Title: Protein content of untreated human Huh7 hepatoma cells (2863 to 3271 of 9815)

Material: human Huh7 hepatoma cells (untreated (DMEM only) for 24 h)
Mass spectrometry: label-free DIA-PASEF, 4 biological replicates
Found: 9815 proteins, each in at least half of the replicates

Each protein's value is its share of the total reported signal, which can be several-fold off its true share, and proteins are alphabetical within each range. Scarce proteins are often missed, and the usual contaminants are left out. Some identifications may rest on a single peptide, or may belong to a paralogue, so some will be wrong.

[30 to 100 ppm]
AAGAB
ABI1
ABRAXAS2
ACADS
ACBD5
ADK
ADO
ADPGK
AFG2B
AGTRAP
AIDA
AKAP12
AMFR
ANAPC4
ANLN
AP2A2
APAF1
APIP
AQR
ARAP1
ARFGAP3
ARFGEF2
ARG2
ARHGEF2
ARID1A
ARIH2
ARL6IP5
ASF1B
ASGR1
ATAD2
ATG5
ATP2B2
ATP5IF1
ATXN2
ATXN7L3B
AURKB
BAZ1A
BCAT1
BCS1L
BET1
BICD2
BIRC6
BLTP3B
BMS1
BUD31
C12orf57
C3
C6orf120
CASP8
CAVIN2
CC2D1A
CC2D2B
CCDC186
CCDC32
CCDC90B
CCDC97
CCN2
CD151
CD46
CD47
CD99
CDC73
CDCA8
CDIPT
CDK5
CDKN2AIPNL
CELF1
CELF2
CENPF
CFAP20
CGN
CHD1L
CHD7
CHMP3
CHRAC1
CHST13
CHTOP
CISD1
CIT
CLCC1
CLIP1
CLPB
CMC2
CMTM7
CNOT2
COG6
COMMD4
COMMD8
COPS7B
COX6B1
CPSF3
CPT2
CRAT
CSNK1G3
CTSZ
CUL2
CUL4A
CWC27
CWF19L1
CYB5R1
DAB2
DCAF16
DDX52
DEGS1
DENND4A
DIPK2A
DMAC1
DMD
DNAJC17
DNAJC21
DNAJC3
DNPH1
DST
EEPD1
EFL1
EIF3C
EMC3
ENO2
EPB41L5
EPS15
ERC1
ERGIC3
EXOC5
FAIM
FAM169A
FASTKD2
FBXL3
FBXO7
FDFT1
FGFR4
FILIP1L
FKBP5
FNBP1
FRK
FUNDC1
FUNDC2
FURIN
FYCO1
GALE
GALNT5
GALT
GATAD2B
GCDH
GINS3
GIPC1
GLYR1
GMPR2
GNE
GNPNAT1
GOLGA3
GOLGA5
GOLPH3
GPR107
GPT2
GSK3A
GSTM2
GSTM4
GTF2A1
GTF2F2
H3C15
HAGH
HAUS4
HELLS
HIKESHI
HMBS
HMGN3
HMOX2
HS2ST1
HTATIP2
HYI
IBA57
IK
ILKAP
ILVBL
IMP4
INTS3
IQGAP3
ISY1
ITSN1
IVD
KEAP1
KIAA2013
KIF20A
KIFC3
KNTC1
KRI1
LGR4
LLGL1
LRRC1
LRRC57
LRRFIP2
LSM12
LSR
LTV1
LYRM2
LZTFL1
M6PR
MACROH2A2
MAP2K2
MAP7D1
MARK2
MCAT
MED1
MED23
MEMO1
METTL16
MFN1
MICAL1
MMTAG2
MPDU1
MPG
MPP1
MRPL16
MRPL45
MRPS15
MRPS35
MRPS5
MRRF
MT-ND3
MT-ND4
MTCH1
MTFP1
MVB12A
MYD88
MYO6
MYO9B
MYOF
NAA20
NAPRT
NAT14
NBAS
NBN
NCBP2
NCOA2
NDC1
NDUFA6
NDUFS6
NDUFS7
NEDD4
NELFE
NENF
NEXN
NFKB2
NFYC
NNT
NOB1
NOL10
NTMT1
NTN1
NUDCD2
NUDT1
NUDT4
NUP153
NUSAP1
OCLN
OPA1
OSGEP
OTUD6B
PAK1
PCCA
PCID2
PEX14
PITPNM1
PLCXD1
PLK1
PLRG1
PLXNA1
PLXNB2
PNPLA6
POGLUT1
POGZ
POLR1A
POLR1E
POLR2D
POLR2E
POLR2I
PPAN
PPCS
PPIL3
PPL
PPM1A
PPP1R10
PPP1R14B
PPP4R2
PRCC
PRKAG1
PROS1
PRRC2A
PSMA4
PSMD10
PSMD9
PSMG1
PYGM
QPCTL
RABGGTA
RAI14
RAMAC
RARS2
RB1CC1
RBM26
RBM34
RBP1
RBPJ
RCL1
RCOR1
RELA
RELN
REPS1
RETSAT
RHOT1
RHOT2
RNASEH2A
RPL22L1
RPRD1A
RPRD2
RSRC2
RTKN
SAMHD1
SAP30BP
SARDH
SBDS
SCAF1
SCO2
SDAD1
SDC1
SDF2L1
SERPING1
SFT2D3
SFXN3
SH3GLB1
SIAE
SKIC3
SLAIN1
SLC17A5
SLC5A6
SMAP
SMARCA1
SPAG5
SPG7
SPNS1
SRPK1
SSH2
STAG1
STBD1
STK24
SUMO1
SUPV3L1
SYNE2
SYNPO
TAF15
TBC1D13
TBK1
TBL1XR1
TCF25
TEX264
TGFBR2
THNSL1
THOC7
TIMMDC1
TMEM128
TMEM192
TMEM205
TMEM237
TMT1B
TNS3
TOR1B
TP53I3
TRAF2
TRAM1
TRAPPC5
TRIOBP
TRIP11
TSPAN15
TSPAN3
TTK
TUBA4A
TUBGCP3
TXLNA
TXNRD2
UACA
UAP1L1
UBE2A
UBE2T
UBE3A
UBE4B
UHRF1
URB2
URI1
USP19
UXT
VKORC1L1
VPS13A
VPS28
VTI1B
WASF2
WASL
WDR6
WDR82
WNK1
YAP1
YES1
YIF1A
YIPF2
YLPM1
ZBTB8OS
ZC3H4
ZCCHC8
ZDHHC5
ZHX2